**Zea mays ATP-dependent Clp protease proteolytic subunit (LOC100194286)**

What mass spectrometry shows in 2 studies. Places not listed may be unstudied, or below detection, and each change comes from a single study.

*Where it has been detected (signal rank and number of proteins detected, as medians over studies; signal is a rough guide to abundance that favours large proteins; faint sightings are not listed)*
* root  #2700 of 5200 (1 study)

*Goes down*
* low nitrogen (10% N) vs high nitrogen (100% N) — leaves of popcorn inbred line P2 (high nitrogen use efficiency) at V6 stage — 2.3× (n=3)
* low nitrogen (10% N) vs high nitrogen (100% N) — leaves of popcorn inbred line L80 (low nitrogen use efficiency) at V6 stage — 2× (n=3)